== LOC100050355 (Ubiquitin carboxyl-terminal hydrolase), Equus caballus ==

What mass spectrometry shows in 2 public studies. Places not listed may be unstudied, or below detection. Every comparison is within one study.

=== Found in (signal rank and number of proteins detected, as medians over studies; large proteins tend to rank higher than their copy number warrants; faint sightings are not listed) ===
common digital extensor tendon  #1200 of 3800 (1 study)
deep digital flexor tendon  #1300 of 3900 (1 study)
superficial digital flexor tendon  #1400 of 4600 (1 study)
articular cartilage  #1100 of 3000 (1 study)